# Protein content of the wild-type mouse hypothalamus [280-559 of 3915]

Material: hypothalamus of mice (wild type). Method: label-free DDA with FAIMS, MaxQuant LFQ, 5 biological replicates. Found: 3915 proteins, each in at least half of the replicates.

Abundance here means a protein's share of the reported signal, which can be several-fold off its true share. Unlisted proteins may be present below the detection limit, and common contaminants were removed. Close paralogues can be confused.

| Rank | Gene | Protein | Abundance (%) |
| --- | --- | --- | --- |
| 280 | Dld | Dihydrolipoyl dehydrogenase, mitochondrial | 0.052 |
| 281 | Sh3gl2 | Endophilin-A1 | 0.051 |
| 282 | Vat1 | Synaptic vesicle membrane protein VAT-1 homolog | 0.051 |
| 283 | Fabp5 | Fatty acid-binding protein 5 | 0.051 |
| 284 | Nfasc | Neurofascin | 0.051 |
| 285 | Tppp | Tubulin polymerization-promoting protein | 0.051 |
| 286 | Psap | Prosaposin | 0.05 |
| 287 | Rab1a | Ras-related protein Rab-1A | 0.05 |
| 288 | Usp5 | Ubiquitin carboxyl-terminal hydrolase 5 | 0.05 |
| 289 | Arhgdia | Rho GDP-dissociation inhibitor 1 | 0.049 |
| 290 | Slc25a11 | Mitochondrial 2-oxoglutarate/malate carrier protein | 0.049 |
| 291 | Cct7 | T-complex protein 1 subunit eta | 0.049 |
| 292 | Pfkp | ATP-dependent 6-phosphofructokinase, platelet type | 0.048 |
| 293 | Ahi1 | Jouberin | 0.048 |
| 294 | Hspa12a | Heat shock 70 kDa protein 12A | 0.048 |
| 295 | Glo1 | Lactoylglutathione lyase | 0.048 |
| 296 | Slc32a1 | Vesicular inhibitory amino acid transporter | 0.048 |
| 297 | Hspe1 | 10 kDa heat shock protein, mitochondrial | 0.048 |
| 298 | Txn | Thioredoxin | 0.047 |
| 299 | Acat1 | Acetyl-CoA acetyltransferase, mitochondrial | 0.047 |
| 300 | Dctn1 | Dynactin subunit 1 | 0.047 |
| 301 | Atp5f1c | ATP synthase F(1) complex subunit gamma, mitochondrial | 0.047 |
| 302 | Mtco2 | Cytochrome c oxidase subunit 2 | 0.047 |
| 303 | Dpp6 | A-type potassium channel modulatory protein DPP6 | 0.047 |
| 304 | Gls | Glutaminase kidney isoform, mitochondrial | 0.047 |
| 305 | Hprt1 | Hypoxanthine-guanine phosphoribosyltransferase | 0.046 |
| 306 | Atp2b2 | Plasma membrane calcium-transporting ATPase 2 | 0.046 |
| 307 | Cadm3 | Cell adhesion molecule 3 | 0.046 |
| 308 | Capza2 | F-actin-capping protein subunit alpha-2 | 0.046 |
| 309 | Sptbn2 | Spectrin beta chain | 0.046 |
| 310 | Nme1 | Nucleoside diphosphate kinase A | 0.046 |
| 311 | Phb2 | Prohibitin-2 | 0.046 |
| 312 | Dnajc6 | Auxilin | 0.046 |
| 313 | Apoa1 | Apolipoprotein A-I | 0.046 |
| 314 | Cd9 | CD9 antigen | 0.046 |
| 315 | Cdc42 | Cell division control protein 42 homolog | 0.045 |
| 316 | Prkacb | cAMP-dependent protein kinase catalytic subunit beta | 0.045 |
| 317 | Ndufs6 | NADH dehydrogenase [ubiquinone] iron-sulfur protein 6, mitochondrial | 0.045 |
| 318 | Vdac3 | Non-selective voltage-gated ion channel VDAC3 | 0.045 |
| 319 | Gpd1l | Glycerol-3-phosphate dehydrogenase 1-like protein | 0.045 |
| 320 | Vapa | Vesicle-associated membrane protein-associated protein A | 0.045 |
| 321 | Hnrnpa3 | Heterogeneous nuclear ribonucleoprotein A3 | 0.045 |
| 322 | Rab6a | Ras-related protein Rab-6A | 0.045 |
| 323 | Gnb2 | Guanine nucleotide-binding protein G(I)/G(S)/G(T) subunit beta-2 | 0.044 |
| 324 | Ran/Rasl2-9 | GTP-binding nuclear protein Ran | 0.044 |
| 325 | Prkar2b | cAMP-dependent protein kinase type II-beta regulatory subunit | 0.044 |
| 326 | Actn4 | Alpha-actinin-4 | 0.044 |
| 327 | Dnm3 | Dynamin-3 | 0.044 |
| 328 | Ndufa13 | NADH dehydrogenase [ubiquinone] 1 alpha subcomplex subunit 13 | 0.044 |
| 329 | Fscn1 | Fascin | 0.043 |
| 330 | Lsamp | Limbic system-associated membrane protein | 0.043 |
| 331 | Phgdh | D-3-phosphoglycerate dehydrogenase | 0.043 |
| 332 | Ddt | D-dopachrome decarboxylase | 0.043 |
| 333 | Pgrmc1 | Membrane-associated progesterone receptor component 1 | 0.043 |
| 334 | Serpina1c/Serpina1a | Alpha-1-antitrypsin 1-3 | 0.043 |
| 335 | Idh2 | Isocitrate dehydrogenase [NADP], mitochondrial | 0.043 |
| 336 | Mapre3 | Microtubule-associated protein RP/EB family member 3 | 0.043 |
| 337 | Dlat | Dihydrolipoyllysine-residue acetyltransferase component of pyruvate dehydrogenase complex, mitochondrial | 0.043 |
| 338 | Atp2a2 | Sarcoplasmic/endoplasmic reticulum calcium ATPase 2 | 0.042 |
| 339 | Actr1b | Beta-centractin | 0.042 |
| 340 | Cct2 | T-complex protein 1 subunit beta | 0.042 |
| 341 | Tomm70 | Mitochondrial import receptor subunit TOM70 | 0.042 |
| 342 | Pitpna | Phosphatidylinositol transfer protein alpha isoform | 0.042 |
| 343 | Gnaz | Guanine nucleotide-binding protein G(z) subunit alpha | 0.042 |
| 344 | Dlst | Dihydrolipoyllysine-residue succinyltransferase component of 2-oxoglutarate dehydrogenase complex, mitochondrial | 0.041 |
| 345 | Pak3 | Serine/threonine-protein kinase PAK 3 | 0.041 |
| 346 | Cct8 | T-complex protein 1 subunit theta | 0.041 |
| 347 | Nckap1 | Nck-associated protein 1 | 0.041 |
| 348 | S100b | Protein S100-B | 0.041 |
| 349 | Cap1 | Adenylyl cyclase-associated protein 1 | 0.041 |
| 350 | Flot2 | Flotillin-2 | 0.041 |
| 351 | Clta | Clathrin light chain A | 0.041 |
| 352 | Fkbp1a | Peptidyl-prolyl cis-trans isomerase FKBP1A | 0.04 |
| 353 | Tpm1 | Tropomyosin 1, alpha | 0.04 |
| 354 | Pdxk | Pyridoxal kinase | 0.04 |
| 355 | Tcp1 | T-complex protein 1 subunit alpha | 0.04 |
| 356 | Epb41l1 | Band 4.1-like protein 1 | 0.04 |
| 357 | Aldh2 | Aldehyde dehydrogenase, mitochondrial | 0.039 |
| 358 | Opa1 | Dynamin-like GTPase OPA1, mitochondrial | 0.039 |
| 359 | Idh3g | Isocitrate dehydrogenase [NAD] subunit gamma 1, mitochondrial | 0.039 |
| 360 | Acsl6 | Long-chain-fatty-acid--CoA ligase 6 | 0.039 |
| 361 | Matr3 | Matrin-3 | 0.039 |
| 362 | Psma5 | Proteasome subunit alpha type-5 | 0.039 |
| 363 | Hnrnpa1 | Heterogeneous nuclear ribonucleoprotein A1 | 0.039 |
| 364 | Bsn | Protein bassoon | 0.039 |
| 365 | Hnrnpl | Heterogeneous nuclear ribonucleoprotein L | 0.039 |
| 366 | Hpcal1 | Hippocalcin-like protein 1 | 0.039 |
| 367 | Ppp2cb | Serine/threonine-protein phosphatase 2A catalytic subunit beta isoform | 0.038 |
| 368 | H1-3 | Histone H1.3 | 0.038 |
| 369 | Dlg4 | Disks large homolog 4 | 0.038 |
| 370 | Cfl2 | Cofilin-2 | 0.038 |
| 371 | Rab2a | Ras-related protein Rab-2A | 0.038 |
| 372 | Map2k1 | Dual specificity mitogen-activated protein kinase kinase 1 | 0.038 |
| 373 | Ncald | Neurocalcin-delta | 0.037 |
| 374 | Mtx2 | Metaxin-2 | 0.037 |
| 375 | Dmxl2 | DmX-like protein 2 | 0.037 |
| 376 | Uqcrb | Cytochrome b-c1 complex subunit 7 | 0.037 |
| 377 | Kif5c | Kinesin heavy chain isoform 5C | 0.037 |
| 378 | Tpt1 | Translationally-controlled tumor protein | 0.037 |
| 379 | Pdxp | Chronophin | 0.037 |
| 380 | Ctnnb1 | Catenin beta-1 | 0.037 |
| 381 | Asrgl1 | Isoaspartyl peptidase/L-asparaginase | 0.037 |
| 382 | Ak1 | Adenylate kinase isoenzyme 1 | 0.037 |
| 383 | Qdpr | Dihydropteridine reductase | 0.036 |
| 384 | Ddah1 | N(G),N(G)-dimethylarginine dimethylaminohydrolase 1 | 0.036 |
| 385 | Pclo | Protein piccolo | 0.036 |
| 386 | Septin5 | Septin-5 | 0.036 |
| 387 | Vgf | Neurosecretory protein VGF | 0.036 |
| 388 | Lasp1 | LIM and SH3 domain protein 1 | 0.036 |
| 389 | Cplx2 | Complexin-2 | 0.036 |
| 390 | Septin8 | Septin-8 | 0.036 |
| 391 | Gnai2 | Guanine nucleotide-binding protein G(i) subunit alpha-2 | 0.036 |
| 392 | Cyb5r3 | NADH-cytochrome b5 reductase 3 | 0.036 |
| 393 | Cox5b | Cytochrome c oxidase subunit 5B, mitochondrial | 0.036 |
| 394 | Ywhah | 14-3-3 protein eta | 0.035 |
| 395 | Aldh7a1 | Alpha-aminoadipic semialdehyde dehydrogenase | 0.035 |
| 396 | Syp | Synaptophysin | 0.035 |
| 397 | Sh3glb2 | Endophilin-B2 | 0.035 |
| 398 | Hap1 | Huntingtin-associated protein 1 | 0.035 |
| 399 | Slc25a22 | Mitochondrial glutamate carrier 1 | 0.035 |
| 400 | Pcmt1 | Protein-L-isoaspartate(D-aspartate) O-methyltransferase | 0.035 |
| 401 | Vps35 | Vacuolar protein sorting-associated protein 35 | 0.035 |
| 402 | Apoe | Apolipoprotein E | 0.035 |
| 403 | Macf1 | Microtubule-actin cross-linking factor 1, isoforms 1/2/3/4 | 0.035 |
| 404 | Anxa6 | Annexin A6 | 0.035 |
| 405 | Cbr1 | Carbonyl reductase [NADPH] 1 | 0.034 |
| 406 | Efhd2 | EF-hand domain-containing protein D2 | 0.034 |
| 407 | Glod4 | Glyoxalase domain-containing protein 4 | 0.034 |
| 408 | Ahcy | Adenosylhomocysteinase | 0.034 |
| 409 | Dpysl4 | Dihydropyrimidinase-related protein 4 | 0.034 |
| 410 | Marcks | Myristoylated alanine-rich C-kinase substrate | 0.034 |
| 411 | Aldh1l1 | Cytosolic 10-formyltetrahydrofolate dehydrogenase | 0.034 |
| 412 | Rab11b/Rab11a | Ras-related protein Rab-11B | 0.034 |
| 413 | Atic | Bifunctional purine biosynthesis protein ATIC | 0.034 |
| 414 | Usp9x | Ubiquitin carboxyl-terminal hydrolase 9X | 0.033 |
| 415 | Cisd1 | CDGSH iron-sulfur domain-containing protein 1 | 0.033 |
| 416 | Ehd3 | EH domain-containing protein 3 | 0.033 |
| 417 | Cacna2d1 | Voltage-dependent calcium channel subunit alpha-2/delta-1 | 0.033 |
| 418 | Macroh2a1 | Core histone macro-H2A.1 | 0.033 |
| 419 | Rap1gds1 | Rap1 GTPase-GDP dissociation stimulator 1 | 0.032 |
| 420 | Ddx5 | Probable ATP-dependent RNA helicase DDX5 | 0.032 |
| 421 | Skp1 | S-phase kinase-associated protein 1 | 0.032 |
| 422 | Rap1b | Ras-related protein Rap-1b | 0.032 |
| 423 | Kpnb1 | Importin subunit beta-1 | 0.032 |
| 424 | Cltb | Clathrin light chain B | 0.032 |
| 425 | Nptn | Neuroplastin | 0.031 |
| 426 | Lmna | Prelamin-A/C | 0.031 |
| 427 | Vcan | Versican core protein | 0.031 |
| 428 | Mtpn | Myotrophin | 0.031 |
| 429 | Aqp4 | Aquaporin-4 | 0.031 |
| 430 | Akr1b1 | Aldo-keto reductase family 1 member B1 | 0.031 |
| 431 | Ptprz1 | Receptor-type tyrosine-protein phosphatase zeta | 0.031 |
| 432 | Rufy3 | Protein RUFY3 | 0.031 |
| 433 | Cotl1 | Coactosin-like protein | 0.031 |
| 434 | Eif4a2 | Eukaryotic initiation factor 4A-II | 0.031 |
| 435 | Trim2 | Tripartite motif-containing protein 2 | 0.031 |
| 436 | Ptpa | Serine/threonine-protein phosphatase 2A activator | 0.03 |
| 437 | Dlg1 | Disks large homolog 1 | 0.03 |
| 438 | Ogdhl | 2-oxoglutarate dehydrogenase-like, mitochondrial | 0.03 |
| 439 | Capzb | F-actin-capping protein subunit beta | 0.03 |
| 440 | Rph3a | Rabphilin-3A | 0.03 |
| 441 | Enoph1 | Enolase-phosphatase E1 | 0.03 |
| 442 | Atp8a1 | Phospholipid-transporting ATPase IA | 0.03 |
| 443 | Maob | Amine oxidase [flavin-containing] B | 0.03 |
| 444 | P4hb | Protein disulfide-isomerase | 0.03 |
| 445 | Scrn1 | Secernin-1 | 0.03 |
| 446 | Prepl | Prolyl endopeptidase-like | 0.03 |
| 447 | Sgip1 | SH3-containing GRB2-like protein 3-interacting protein 1 | 0.029 |
| 448 | Timm9 | Mitochondrial import inner membrane translocase subunit Tim9 | 0.029 |
| 449 | Cyrib | CYFIP-related Rac1 interactor B | 0.029 |
| 450 | Gja1 | Gap junction alpha-1 protein | 0.029 |
| 451 | Alcam | CD166 antigen | 0.029 |
| 452 | Cops2 | COP9 signalosome complex subunit 2 | 0.029 |
| 453 | Flot1 | Flotillin-1 | 0.029 |
| 454 | Eef1g | Elongation factor 1-gamma | 0.029 |
| 455 | Cox7a2 | Cytochrome c oxidase subunit 7A2, mitochondrial | 0.029 |
| 456 | Sirpa | Tyrosine-protein phosphatase non-receptor type substrate 1 | 0.029 |
| 457 | Camkv | CaM kinase-like vesicle-associated protein | 0.029 |
| 458 | Chchd6 | MICOS complex subunit Mic25 | 0.029 |
| 459 | Etfa | Electron transfer flavoprotein subunit alpha, mitochondrial | 0.029 |
| 460 | Ptges3 | Prostaglandin E synthase 3 | 0.029 |
| 461 | Map1lc3a | Microtubule-associated protein 1 light chain 3 alpha | 0.029 |
| 462 | Lin7c | Protein lin-7 homolog C | 0.029 |
| 463 | Etfb | Electron transfer flavoprotein subunit beta | 0.029 |
| 464 | Ndufb5 | NADH dehydrogenase [ubiquinone] 1 beta subcomplex subunit 5, mitochondrial | 0.029 |
| 465 | Pabpc1 | Polyadenylate-binding protein 1 | 0.029 |
| 466 | Ppid | Peptidyl-prolyl cis-trans isomerase D | 0.028 |
| 467 | Camk2d | Calcium/calmodulin-dependent protein kinase type II subunit delta | 0.028 |
| 468 | Baiap3 | BAI1-associated protein 3 | 0.028 |
| 469 | Tmsb4x | Thymosin beta-4 | 0.028 |
| 470 | Pde2a | cGMP-dependent 3',5'-cyclic phosphodiesterase | 0.028 |
| 471 | Mtco1 | Cytochrome c oxidase subunit 1 | 0.028 |
| 472 | Tln2 | Talin-2 | 0.028 |
| 473 | Taldo1 | Transaldolase | 0.028 |
| 474 | Sdhb | Succinate dehydrogenase [ubiquinone] iron-sulfur subunit, mitochondrial | 0.028 |
| 475 | Yars1 | Tyrosine--tRNA ligase, cytoplasmic | 0.028 |
| 476 | Lmnb2 | Lamin-B2 | 0.028 |
| 477 | Cct4 | T-complex protein 1 subunit delta | 0.028 |
| 478 | Sncb | Beta-synuclein | 0.028 |
| 479 | C1qbp | Complement component 1 Q subcomponent-binding protein, mitochondrial | 0.027 |
| 480 | Ola1 | Obg-like ATPase 1 | 0.027 |
| 481 | Ndrg1 | Protein NDRG1 | 0.027 |
| 482 | Wdr47 | WD repeat-containing protein 47 | 0.027 |
| 483 | Ndufb10 | NADH dehydrogenase [ubiquinone] 1 beta subcomplex subunit 10 | 0.027 |
| 484 | Atxn10 | Ataxin-10 | 0.027 |
| 485 | Dnm2 | Dynamin-2 | 0.027 |
| 486 | Calb1 | Calbindin | 0.027 |
| 487 | Acadl | Long-chain specific acyl-CoA dehydrogenase, mitochondrial | 0.027 |
| 488 | Lta4h | Leukotriene A-4 hydrolase | 0.027 |
| 489 | Eif5a/Eif5a2 | Eukaryotic translation initiation factor 5A-1 | 0.027 |
| 490 | Phyhipl | Phytanoyl-CoA hydroxylase-interacting protein-like | 0.027 |
| 491 | Atp5pf | ATP synthase peripheral stalk subunit F6, mitochondrial | 0.027 |
| 492 | Rpl7 | Large ribosomal subunit protein uL30 | 0.027 |
| 493 | Napg | Gamma-soluble NSF attachment protein | 0.026 |
| 494 | Tubb1 | Tubulin beta-1 chain | 0.026 |
| 495 | Cntnap1 | Contactin-associated protein 1 | 0.026 |
| 496 | Cyfip2 | Cytoplasmic FMR1-interacting protein 2 | 0.026 |
| 497 | Kif21a | Kinesin-like protein KIF21A | 0.026 |
| 498 | Cstb | Cystatin-B | 0.026 |
| 499 | Hnrnpu | Heterogeneous nuclear ribonucleoprotein U | 0.026 |
| 500 | Ndufa12 | NADH dehydrogenase [ubiquinone] 1 alpha subcomplex subunit 12 | 0.026 |
| 501 | Caskin1 | Caskin-1 | 0.026 |
| 502 | Rab7a | Ras-related protein Rab-7a | 0.026 |
| 503 | Dctn2 | Dynactin subunit 2 | 0.026 |
| 504 | Ncl | Nucleolin | 0.026 |
| 505 | Cndp2 | Cytosolic non-specific dipeptidase | 0.026 |
| 506 | Dhx9 | ATP-dependent RNA helicase A | 0.026 |
| 507 | Hnrnph1 | Heterogeneous nuclear ribonucleoprotein H | 0.025 |
| 508 | Psmd2 | 26S proteasome non-ATPase regulatory subunit 2 | 0.025 |
| 509 | Gnaq | Guanine nucleotide-binding protein G(q) subunit alpha | 0.025 |
| 510 | Idh1 | Isocitrate dehydrogenase [NADP] cytoplasmic | 0.025 |
| 511 | Prkar2a | cAMP-dependent protein kinase type II-alpha regulatory subunit | 0.025 |
| 512 | Ptprn2 | Receptor-type tyrosine-protein phosphatase N2 | 0.025 |
| 513 | Arpc4 | Actin-related protein 2/3 complex subunit 4 | 0.025 |
| 514 | Atp6v1d | V-type proton ATPase subunit D | 0.025 |
| 515 | Ppp1r7 | Protein phosphatase 1 regulatory subunit 7 | 0.025 |
| 516 | Rab14 | Ras-related protein Rab-14 | 0.025 |
| 517 | Epb41l2 | Band 4.1-like protein 2 | 0.025 |
| 518 | Vapb | Vesicle-associated membrane protein-associated protein B | 0.025 |
| 519 | Napa | Alpha-soluble NSF attachment protein | 0.025 |
| 520 | Atp1b3 | Sodium/potassium-transporting ATPase subunit beta-3 | 0.025 |
| 521 | Ndufab1 | Acyl carrier protein, mitochondrial | 0.025 |
| 522 | Lrp1 | Prolow-density lipoprotein receptor-related protein 1 | 0.025 |
| 523 | Add2 | Beta-adducin | 0.025 |
| 524 | L1cam | Neural cell adhesion molecule L1 | 0.025 |
| 525 | Cse1l | Exportin-2 | 0.024 |
| 526 | Hnrnpd | Heterogeneous nuclear ribonucleoprotein D0 | 0.024 |
| 527 | Gnas | Guanine nucleotide-binding protein G(s) subunit alpha isoforms short | 0.024 |
| 528 | Aars1 | Alanine--tRNA ligase, cytoplasmic | 0.024 |
| 529 | Srcin1 | SRC kinase signaling inhibitor 1 | 0.024 |
| 530 | Arpc2 | Actin-related protein 2/3 complex subunit 2 | 0.024 |
| 531 | Gstm5 | Glutathione S-transferase Mu 5 | 0.024 |
| 532 | Crym | Ketimine reductase mu-crystallin | 0.024 |
| 533 | Mtatp8 | ATP synthase F(0) complex subunit 8 | 0.024 |
| 534 | Impact | Protein IMPACT | 0.024 |
| 535 | Eef1b | Elongation factor 1-beta | 0.024 |
| 536 | Atp6v1h | V-type proton ATPase subunit H | 0.024 |
| 537 | Dnajc5 | DnaJ homolog subfamily C member 5 | 0.024 |
| 538 | Oxct1 | Succinyl-CoA:3-ketoacid coenzyme A transferase 1, mitochondrial | 0.024 |
| 539 | Eef1d | Elongation factor 1-delta | 0.024 |
| 540 | Actn1 | Alpha-actinin-1 | 0.024 |
| 541 | Akr1a1 | Aldo-keto reductase family 1 member A1 | 0.024 |
| 542 | Cdh13 | Cadherin-13 | 0.024 |
| 543 | Ndufb4 | NADH dehydrogenase [ubiquinone] 1 beta subcomplex subunit 4 | 0.024 |
| 544 | Pdcd6ip | Programmed cell death 6-interacting protein | 0.024 |
| 545 | Pzp | Pregnancy zone protein | 0.023 |
| 546 | Septin6 | Septin-6 | 0.023 |
| 547 | Grhpr | Glyoxylate reductase/hydroxypyruvate reductase | 0.023 |
| 548 | Pafah1b3 | Platelet-activating factor acetylhydrolase IB subunit alpha1 | 0.023 |
| 549 | Fkbp4 | Peptidyl-prolyl cis-trans isomerase FKBP4 | 0.023 |
| 550 | Ndrg3 | Protein NDRG3 | 0.023 |
| 551 | Adam22 | Disintegrin and metalloproteinase domain-containing protein 22 | 0.023 |
| 552 | Crip2 | Cysteine-rich protein 2 | 0.023 |
| 553 | Dnaja1 | DnaJ homolog subfamily A member 1 | 0.023 |
| 554 | Slc17a6 | Vesicular glutamate transporter 2 | 0.023 |
| 555 | Dbn1 | Drebrin | 0.023 |
| 556 | Arl8b | ADP-ribosylation factor-like protein 8B | 0.023 |
| 557 | Abr | Active breakpoint cluster region-related protein | 0.023 |
| 558 | Ctnna2 | Catenin alpha-2 | 0.023 |
| 559 | Sfxn5 | Sideroflexin-5 | 0.023 |